== 15-Deoxy-delta-12,14-PGJ2 ==

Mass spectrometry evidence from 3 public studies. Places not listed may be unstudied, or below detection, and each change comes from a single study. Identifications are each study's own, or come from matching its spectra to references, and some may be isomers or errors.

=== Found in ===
* kidney (Mus musculus) [1 study]
* feces (Mus musculus) [1 study]

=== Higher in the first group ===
* ischemia-reperfusion injury vs sham, in kidney of adult male C57BL/6 mice: 9.2× (n=4)
* Ldlr knockout vs wild type, both on normal diet, in thioglycollate-elicited peritoneal macrophages of male mice: 13× (n=9)
* Ldlr knockout vs wild type, both on high cholesterol/high fat diet, in thioglycollate-elicited peritoneal macrophages of male mice: 24× (n=9)